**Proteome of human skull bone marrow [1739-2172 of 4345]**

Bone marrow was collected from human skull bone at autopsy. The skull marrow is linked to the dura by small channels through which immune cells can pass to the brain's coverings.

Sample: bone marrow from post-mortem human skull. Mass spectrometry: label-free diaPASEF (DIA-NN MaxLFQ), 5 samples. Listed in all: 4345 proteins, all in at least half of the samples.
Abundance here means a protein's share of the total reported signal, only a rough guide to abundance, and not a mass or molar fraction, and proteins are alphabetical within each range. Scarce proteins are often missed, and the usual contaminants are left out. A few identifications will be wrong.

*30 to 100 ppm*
symbol	protein
ABCB10	ATP-binding cassette sub-family B member 10, mitochondrial
ABCF1	ATP-binding cassette sub-family F member 1
ACADM	Medium-chain specific acyl-CoA dehydrogenase, mitochondrial
ACADSB	Short/branched chain specific acyl-CoA dehydrogenase, mitochondrial
ACAP2	Arf-GAP with coiled-coil, ANK repeat and PH domain-containing protein 2
ACIN1	Apoptotic chromatin condensation inducer in the nucleus
ACOT9	Acyl-coenzyme A thioesterase 9, mitochondrial
ACP2	Lysosomal acid phosphatase
ACSF3	Malonate--CoA ligase ACSF3, mitochondrial
ACSS1	Acetyl-coenzyme A synthetase 2-like, mitochondrial
ACTN3	Alpha-actinin-3
ACY1	Aminoacylase-1
ADD3	Gamma-adducin
ADGRE5	Adhesion G protein-coupled receptor E5
ADISSP	Adipose-secreted signaling protein
AGL	Glycogen debranching enzyme
AHCTF1	Protein ELYS
AIDA	Axin interactor, dorsalization-associated protein
AIMP1	Aminoacyl tRNA synthase complex-interacting multifunctional protein 1
AKR1C2	Aldo-keto reductase family 1 member C2
ALDH1L2	Mitochondrial 10-formyltetrahydrofolate dehydrogenase
ALDH3B1	Aldehyde dehydrogenase family 3 member B1
ALG11	GDP-Man:Man(3)GlcNAc(2)-PP-Dol alpha-1,2-mannosyltransferase
ALOX5	Polyunsaturated fatty acid 5-lipoxygenase
ANKRD2	Ankyrin repeat domain-containing protein 2
AP1B1	AP-1 complex subunit beta-1
APLP2	Amyloid beta precursor like protein 2
ARAP1	Arf-GAP with Rho-GAP domain, ANK repeat and PH domain-containing protein 1
ARCN1	Coatomer subunit delta
ARHGAP18	Rho GTPase-activating protein 18
ARHGAP45	Rho GTPase-activating protein 45
ARHGEF6	Rho guanine nucleotide exchange factor 6
ARL8B	ADP-ribosylation factor-like protein 8B
ARRB2	Beta-arrestin-2
ASPN	Asporin
ATAD1	Outer mitochondrial transmembrane helix translocase
ATAD3B/ATAD3A	ATPase family AAA domain-containing protein 3B
ATL2	Atlastin-2
ATP2A3	Sarcoplasmic/endoplasmic reticulum calcium ATPase 3
ATP6V1B1/ATP6V1B2	V-type proton ATPase subunit B, kidney isoform
ATP6V1B2	V-type proton ATPase subunit B, brain isoform
ATP6V1F	V-type proton ATPase subunit F
ATP6V1G1	V-type proton ATPase subunit G 1
BAZ1B	Tyrosine-protein kinase BAZ1B
BCKDHA	2-oxoisovalerate dehydrogenase subunit alpha, mitochondrial
BIN1	Myc box-dependent-interacting protein 1
BLOC1S5	Biogenesis of lysosome-related organelles complex 1 subunit 5
BRCC3	Lys-63-specific deubiquitinase BRCC36
BTD	Biotinidase
C1S	Complement C1s subcomponent
C4BPB	C4b-binding protein beta chain
C8G	Complement component C8 gamma chain
CA4	Carbonic anhydrase 4
CACNA2D1	Voltage-dependent calcium channel subunit alpha-2/delta-1
CALU	Calumenin
CASP1	Caspase-1
CAV1	Caveolin-1
CBFB	Core-binding factor subunit beta
CCDC22	Coiled-coil domain-containing protein 22
CCT6B	T-complex protein 1 subunit zeta-2
CD14	Monocyte differentiation antigen CD14
CD151	CD151 antigen
CD38	ADP-ribosyl cyclase/cyclic ADP-ribose hydrolase 1
CD74	HLA class II histocompatibility antigen gamma chain
CDCA2	Cell division cycle-associated protein 2
CDK6	Cyclin-dependent kinase 6
CEACAM8	Cell adhesion molecule CEACAM8
CEMIP2	Cell surface hyaluronidase CEMIP2
CENPV	Centromere protein V
CEP135	Centrosomal protein of 135 kDa
CHERP	Calcium homeostasis endoplasmic reticulum protein
CHP1	Calcineurin B homologous protein 1
CHRAC1	Chromatin accessibility complex protein 1
CISD1	CDGSH iron-sulfur domain-containing protein 1
CKAP5	Cytoskeleton-associated protein 5
COL22A1	Collagen alpha-1(XXII) chain
COL2A1	Collagen alpha-1(II) chain
COPS5	COP9 signalosome complex subunit 5
COQ5	2-methoxy-6-polyprenyl-1,4-benzoquinol methylase, mitochondrial
CPN2	Carboxypeptidase N subunit 2
CPNE2	Copine-2
CPSF1	Cleavage and polyadenylation specificity factor subunit 1
CPSF6	Cleavage and polyadenylation specificity factor subunit 6
CRAT	Carnitine O-acetyltransferase
CRYL1	Lambda-crystallin homolog
CTSA	Lysosomal protective protein
CUL4A	Cullin-4A
CUL5	Cullin-5
DCTPP1	dCTP pyrophosphatase 1
DCUN1D1	DCN1-like protein 1
DDX18	ATP-dependent RNA helicase DDX18
DDX6	Probable ATP-dependent RNA helicase DDX6
DERA	Deoxyribose-phosphate aldolase
DIS3	Exosome complex exonuclease RRP44
DNAJC7	DnaJ homolog subfamily C member 7
DNM1	Dynamin-1
DNMT1	DNA (cytosine-5)-methyltransferase 1
DPM1	Dolichol-phosphate mannosyltransferase subunit 1
DSTN	Destrin
DYNLRB1	Dynein light chain roadblock-type 1
ECPAS	Proteasome adapter and scaffold protein ECM29
EDC4	Enhancer of mRNA-decapping protein 4
EEF1B2	Elongation factor 1-beta
EEF1E1	Eukaryotic translation elongation factor 1 epsilon-1
EIF3C	Eukaryotic translation initiation factor 3 subunit C
EIF4G2	Eukaryotic translation initiation factor 4 gamma 2
EIF5	Eukaryotic translation initiation factor 5
EIF5B	Eukaryotic translation initiation factor 5B
EIF6	Eukaryotic translation initiation factor 6
ELP1	Elongator complex protein 1
EMC1	ER membrane protein complex subunit 1
EML6	Echinoderm microtubule-associated protein-like 6
EPB41L2	Band 4.1-like protein 2
EPB41L3	Band 4.1-like protein 3
EPN1	Epsin-1
ERGIC1	Endoplasmic reticulum-Golgi intermediate compartment protein 1
ESYT2	Extended synaptotagmin-2
ETFDH	Electron transfer flavoprotein-ubiquinone oxidoreductase, mitochondrial
EXOC1	Exocyst complex component 1
EXOC2	Exocyst complex component 2
FAHD1	Oxaloacetate tautomerase FAHD1, mitochondrial
FAHD2A	Oxaloacetate tautomerase FAHD2A, mitochondrial
FAM3C	Protein FAM3C
FBXO3	F-box only protein 3
FHL3	Four and a half LIM domains protein 3
FRMD4B	FERM domain-containing protein 4B
FUBP1	Far upstream element-binding protein 1
FXR1	RNA-binding protein FXR1
GALNT1	Polypeptide N-acetylgalactosaminyltransferase 1
GCDH	Glutaryl-CoA dehydrogenase, mitochondrial
GIMAP1	GTPase IMAP family member 1
GIMAP4	GTPase IMAP family member 4
GIT2	ARF GTPase-activating protein GIT2
GLB1	Beta-galactosidase
GLOD4	Glyoxalase domain-containing protein 4
GLUL	Glutamine synthetase
GM2A	Ganglioside GM2 activator
GMFB	Glia maturation factor beta
GMPPA	Mannose-1-phosphate guanylyltransferase regulatory subunit alpha
GMPR2	GMP reductase 2
GPNMB	Transmembrane glycoprotein NMB
GPX7	Glutathione peroxidase 7
GRK2	Beta-adrenergic receptor kinase 1
GSTM3	Glutathione S-transferase Mu 3
HBE1	Hemoglobin subunit epsilon
HBS1L	HBS1-like protein
HDGF	Hepatoma-derived growth factor
HDGFL2	Hepatoma-derived growth factor-related protein 2
HDHD3	Haloacid dehalogenase-like hydrolase domain-containing protein 3
HDLBP	Vigilin
HGS	Hepatocyte growth factor-regulated tyrosine kinase substrate
HIP1	Huntingtin-interacting protein 1
HLA-DPB1	HLA class II histocompatibility antigen, DP beta 1 chain
HNRNPA0	Heterogeneous nuclear ribonucleoprotein A0
HNRNPDL	Heterogeneous nuclear ribonucleoprotein D-like
HNRNPF	Heterogeneous nuclear ribonucleoprotein F
HSPH1	Heat shock protein 105 kDa
HTT	Huntingtin
IDH3G	Isocitrate dehydrogenase [NAD] subunit gamma, mitochondrial
IGFALS	Insulin-like growth factor-binding protein complex acid labile subunit
IGHV1-2	Immunoglobulin heavy variable 1-2
IGLV3-21	Immunoglobulin lambda variable 3-21
IGLV9-49	Immunoglobulin lambda variable 9-49
ILKAP	Integrin-linked kinase-associated serine/threonine phosphatase 2C
ILVBL	2-hydroxyacyl-CoA lyase 2
IMPA1	Inositol monophosphatase 1
IPO9	Importin-9
IRF2BP1	Interferon regulatory factor 2-binding protein 1
ISYNA1	Inositol-3-phosphate synthase 1
ITGAL	Integrin alpha-L
ITPA	Inosine triphosphate pyrophosphatase
KDM2A	Lysine-specific demethylase 2A
KEL	Kell blood group glycoprotein
KHDRBS1	KH domain-containing, RNA-binding, signal transduction-associated protein 1
KIF21B	Kinesin-like protein KIF21B
KIF2A	Kinesin-like protein KIF2A
KLC4	Kinesin light chain 4
KTN1	Kinectin
LAMTOR1	Ragulator complex protein LAMTOR1
LAMTOR5	Ragulator complex protein LAMTOR5
LARS1	Leucine--tRNA ligase, cytoplasmic
LGALS9	Galectin-9
LHPP	Phospholysine phosphohistidine inorganic pyrophosphate phosphatase
LIPA	Lysosomal acid lipase/cholesteryl ester hydrolase
LNPEP	Leucyl-cystinyl aminopeptidase
LSM8	U6 snRNA-associated Sm-like protein LSm8
LXN	Latexin
LYVE1	Lymphatic vessel endothelial hyaluronic acid receptor 1
LZIC	Protein LZIC
MANF	Mesencephalic astrocyte-derived neurotrophic factor
MAPK14	Mitogen-activated protein kinase 14
MARK3	MAP/microtubule affinity-regulating kinase 3
MAT2B	Methionine adenosyltransferase 2 subunit beta
MBLAC2	Acyl-coenzyme A thioesterase MBLAC2
MCCC1	Methylcrotonoyl-CoA carboxylase subunit alpha, mitochondrial
MCCC2	Methylcrotonoyl-CoA carboxylase beta chain, mitochondrial
MCU	Calcium uniporter protein, mitochondrial
MEST	Mesoderm-specific transcript homolog protein
METTL26	Methyltransferase-like 26
MFSD10	Major facilitator superfamily domain-containing protein 10
MGMT	Methylated-DNA--protein-cysteine methyltransferase
MIER1	Mesoderm induction early response protein 1
MME	Neprilysin
MMS19	MMS19 nucleotide excision repair protein homolog
MORC4	MORC family CW-type zinc finger protein 4
MRC1	Macrophage mannose receptor 1
MRPL17	Large ribosomal subunit protein bL17m
MRPL43	Large ribosomal subunit protein mL43
MRPL46	Large ribosomal subunit protein mL46
MRPS14	Small ribosomal subunit protein uS14m
MRPS2	Small ribosomal subunit protein uS2m
MRPS5	Small ribosomal subunit protein uS5m
MSH2	DNA mismatch repair protein Msh2
MSH3	DNA mismatch repair protein Msh3
MSH6	DNA mismatch repair protein Msh6
MSLN	Mesothelin
MSRA	Mitochondrial peptide methionine sulfoxide reductase
MT-ND4	NADH-ubiquinone oxidoreductase chain 4
MTA2	Metastasis-associated protein MTA2
MTREX	Exosome RNA helicase MTR4
MYADM	Myeloid-associated differentiation marker
MYBBP1A	Myb-binding protein 1A
MYBPC1	Myosin-binding protein C, slow-type
MYDGF	Myeloid-derived growth factor
MYG1	MYG1 exonuclease
MYL4	Myosin light chain 4
MYO1F	Unconventional myosin-If
MYO9B	Unconventional myosin-IXb
NAA10	N-alpha-acetyltransferase 10
NAA15	N-alpha-acetyltransferase 15, NatA auxiliary subunit
NAGK	N-acetyl-D-glucosamine kinase
NAT10	RNA cytidine acetyltransferase
NCAM1	Neural cell adhesion molecule 1
NCAPD2	Condensin complex subunit 1
NCF2	Neutrophil cytosol factor 2
NDUFA7	NADH dehydrogenase [ubiquinone] 1 alpha subcomplex subunit 7
NDUFB4	NADH dehydrogenase [ubiquinone] 1 beta subcomplex subunit 4
NECAB1	N-terminal EF-hand calcium-binding protein 1
NECAP2	Adaptin ear-binding coat-associated protein 2
NIBAN2	Protein Niban 2
NIPSNAP3A	Protein NipSnap homolog 3A
NMT1	Glycylpeptide N-tetradecanoyltransferase 1
NNMT	Nicotinamide N-methyltransferase
NOC2L	Nucleolar complex protein 2 homolog
NRDC	Nardilysin
NRP2	Neuropilin-2
NUCB1	Nucleobindin-1
NUCKS1	Nuclear ubiquitous casein and cyclin-dependent kinase substrate 1
NUDCD1	NudC domain-containing protein 1
NUP107	Nuclear pore complex protein Nup107
NUP160	Nuclear pore complex protein Nup160
NUP214	Nuclear pore complex protein Nup214
OGA	Protein O-GlcNAcase
OLFML1	Olfactomedin-like protein 1
OLFML2A	Olfactomedin-like protein 2A
P4HA1	Prolyl 4-hydroxylase subunit alpha-1
PAAF1	Proteasomal ATPase-associated factor 1
PACS1	Phosphofurin acidic cluster sorting protein 1
PACSIN2	Protein kinase C and casein kinase substrate in neurons protein 2
PAK2	Serine/threonine-protein kinase PAK 2
PCK2	Phosphoenolpyruvate carboxykinase [GTP], mitochondrial
PDLIM7	PDZ and LIM domain protein 7
PDS5A	Sister chromatid cohesion protein PDS5 homolog A
PEF1	Peflin
PES1	Pescadillo homolog
PGM2L1	Glucose 1,6-bisphosphate synthase
PGP	Glycerol-3-phosphate phosphatase
PHF5A	PHD finger-like domain-containing protein 5A
PHKA2	Phosphorylase b kinase regulatory subunit alpha, liver isoform
PIGT	GPI-anchor transamidase component PIGT
PITPNA	Phosphatidylinositol transfer protein alpha isoform
PKN1	Serine/threonine-protein kinase N1
PLCG2	1-phosphatidylinositol 4,5-bisphosphate phosphodiesterase gamma-2
PMPCA	Mitochondrial-processing peptidase subunit alpha
PNPT1	Polyribonucleotide nucleotidyltransferase 1, mitochondrial
PODN	Podocan
POGLUT3	Protein O-glucosyltransferase 3
POLA1	DNA polymerase alpha catalytic subunit
POLD1	DNA polymerase delta catalytic subunit
POLR2A	DNA-directed RNA polymerase II subunit RPB1
PON1	Serum paraoxonase/arylesterase 1
PPAT	Amidophosphoribosyltransferase
PPHLN1	Periphilin-1
PPIP5K2	Inositol hexakisphosphate and diphosphoinositol-pentakisphosphate kinase 2
PPP1R12A	Protein phosphatase 1 regulatory subunit 12A
PPP1R12C	Protein phosphatase 1 regulatory subunit 12C
PPP6R1	Serine/threonine-protein phosphatase 6 regulatory subunit 1
PRKAA1	5'-AMP-activated protein kinase catalytic subunit alpha-1
PRKAR2A	cAMP-dependent protein kinase type II-alpha regulatory subunit
PRKCD	Protein kinase C delta type
PRKRA	Interferon-inducible double-stranded RNA-dependent protein kinase activator A
PRMT1	Protein arginine N-methyltransferase 1
PRPF6	Pre-mRNA-processing factor 6
PRPSAP2	Phosphoribosyl pyrophosphate synthase-associated protein 2
PSMB7	Proteasome subunit beta type-7
PTCD3	Small ribosomal subunit protein mS39
PTGS1	Prostaglandin G/H synthase 1
PTK2B	Protein-tyrosine kinase 2-beta
PWP1	Periodic tryptophan protein 1 homolog
QPRT	Nicotinate-nucleotide pyrophosphorylase [carboxylating]
RAB18	Ras-related protein Rab-18
RAB3D	Ras-related protein Rab-3D
RAB3GAP2	Rab3 GTPase-activating protein non-catalytic subunit
RAB43	Ras-related protein Rab-43
RABGAP1L	Rab GTPase-activating protein 1-like
RABL6	Rab-like protein 6
RAD23A	UV excision repair protein RAD23 homolog A
RALB	Ras-related protein Ral-B
RANBP3	Ran-binding protein 3
RBBP7	Histone-binding protein RBBP7
RBM14	RNA-binding protein 14
RBM15	RNA-binding protein 15
RBM17	Splicing factor 45
RBM8A	RNA-binding protein 8A
RBMX/RBMXL1	RNA-binding motif protein, X chromosome
RBMXL2/RBMX/RBMXL1	RNA-binding motif protein, X-linked-like-2
RDH14	Retinol dehydrogenase 14
RER1	Protein RER1
RFC5	Replication factor C subunit 5
RHEB	GTP-binding protein Rheb
RIC8A	Chaperone Ric-8A
RNF213	E3 ubiquitin-protein ligase RNF213
ROCK2	Rho-associated protein kinase 2
RP2	Protein XRP2
RPA2	Replication protein A 32 kDa subunit
RPRD1B	Regulation of nuclear pre-mRNA domain-containing protein 1B
RPS24	Small ribosomal subunit protein eS24
RRM1	Ribonucleoside-diphosphate reductase large subunit
SAFB	Scaffold attachment factor B1
SAP18	Histone deacetylase complex subunit SAP18
SAR1B	Small COPII coat GTPase SAR1B
SBDS	Ribosome maturation protein SBDS
SCAMP2	Secretory carrier-associated membrane protein 2
SCFD1	Sec1 family domain-containing protein 1
SCFD2	Sec1 family domain-containing protein 2
SDCBP	Syntenin-1
SEC11C	Signal peptidase complex catalytic subunit SEC11C
SEC22B	Vesicle-trafficking protein SEC22b
SEC23B	Protein transport protein Sec23B
SEC23IP	SEC23-interacting protein
SELENOF	Selenoprotein F
SEPTIN9	Septin-9
SET	Protein SET
SF3A2	Splicing factor 3A subunit 2
SF3B5	Splicing factor 3B subunit 5
SFXN1	Sideroflexin-1
SGTA	Small glutamine-rich tetratricopeptide repeat-containing protein alpha
SH3GL1	Endophilin-A2
SIGMAR1	Sigma non-opioid intracellular receptor 1
SIN3A	Paired amphipathic helix protein Sin3a
SIPA1	Signal-induced proliferation-associated protein 1
SLC25A20	Mitochondrial carnitine/acylcarnitine carrier protein
SLC27A1	Long-chain fatty acid transport protein 1
SMARCA4	SWI/SNF-related matrix-associated actin-dependent regulator of chromatin subfamily A member 4
SMARCC2	SWI/SNF complex subunit SMARCC2
SMC4	Structural maintenance of chromosomes protein 4
SNAPIN	SNARE-associated protein Snapin
SNRNP40	U5 small nuclear ribonucleoprotein 40 kDa protein
SNRPB2	U2 small nuclear ribonucleoprotein B''
SNRPD2	Small nuclear ribonucleoprotein Sm D2
SNRPE	Small nuclear ribonucleoprotein E
SNTB2	Beta-2-syntrophin
SORBS1	Sorbin and SH3 domain-containing protein 1
SP110	Sp110 nuclear body protein
SPR	Sepiapterin reductase
ST13	Hsc70-interacting protein
STAB1	Stabilin-1
STAG2	Cohesin subunit SA-2
STIM1	Stromal interaction molecule 1
STK10	Serine/threonine-protein kinase 10
STK11IP	Serine/threonine-protein kinase 11-interacting protein
STRN	Striatin
STXBP2	Syntaxin-binding protein 2
SYNCRIP	Heterogeneous nuclear ribonucleoprotein Q
SYNE2	Nesprin-2
TAPBP	Tapasin
TARDBP	TAR DNA-binding protein 43
TBCB	Tubulin-folding cofactor B
TCERG1	Transcription elongation regulator 1
TCIRG1	V-type proton ATPase 116 kDa subunit a 3
TCN1	Transcobalamin-1
TECR	Very-long-chain enoyl-CoA reductase
TEX10	Testis-expressed protein 10
TGFB1	Transforming growth factor beta-1 proprotein
TIPRL	TIP41-like protein
TMED4	Transmembrane emp24 domain-containing protein 4
TMPO	Lamina-associated polypeptide 2, isoform alpha
TMT1A	Thiol S-methyltransferase TMT1A
TNFAIP8	Tumor necrosis factor alpha-induced protein 8
TOMM70	Mitochondrial import receptor subunit TOM70
TONSL	Tonsoku-like protein
TOP2A	DNA topoisomerase 2-alpha
TPD52L2	Tumor protein D54
TPM2	Tropomyosin beta chain
TRAPPC3	Trafficking protein particle complex subunit 3
TRAPPC4	Trafficking protein particle complex subunit 4
TREML1	Trem-like transcript 1 protein
TRIM25	E3 ubiquitin/ISG15 ligase TRIM25
TRIM71	E3 ubiquitin-protein ligase TRIM71
TST	Thiosulfate sulfurtransferase
TTC13	Tetratricopeptide repeat protein 13
TTC21B	Tetratricopeptide repeat protein 21B
TUBGCP3	Gamma-tubulin complex component 3
TWF1	Twinfilin-1
UBA2	SUMO-activating enzyme subunit 2
UBA7	Ubiquitin-like modifier-activating enzyme 7
UBAC1	Ubiquitin-associated domain-containing protein 1
UBTF	Nucleolar transcription factor 1
UFD1	Ubiquitin recognition factor in ER-associated degradation protein 1
UFL1	E3 UFM1-protein ligase 1
UNC13D	Protein unc-13 homolog D
UPF1	Regulator of nonsense transcripts 1
USO1	General vesicular transport factor p115
USP9X	Ubiquitin carboxyl-terminal hydrolase 9X
USP9Y/USP9X	Ubiquitin carboxyl-terminal hydrolase 9Y
VAV1	Proto-oncogene vav
VPS11	Vacuolar protein sorting-associated protein 11 homolog
VPS16	Vacuolar protein sorting-associated protein 16 homolog
VPS25	Vacuolar protein-sorting-associated protein 25
VPS33A	Vacuolar protein sorting-associated protein 33A
VPS45	Vacuolar protein sorting-associated protein 45
VWA5A	von Willebrand factor A domain-containing protein 5A
WASHC4	WASH complex subunit 4
WASHC5	WASH complex subunit 5
WBP11	WW domain-binding protein 11
WDR18	WD repeat-containing protein 18
WDR77	Methylosome protein WDR77
WDR82	WD repeat-containing protein 82
WDR87	WD repeat-containing protein 87
WDR91	WD repeat-containing protein 91
WNK1	Serine/threonine-protein kinase WNK1
YES1	Tyrosine-protein kinase Yes
ZFYVE26	Zinc finger FYVE domain-containing protein 26
ZYX	Zyxin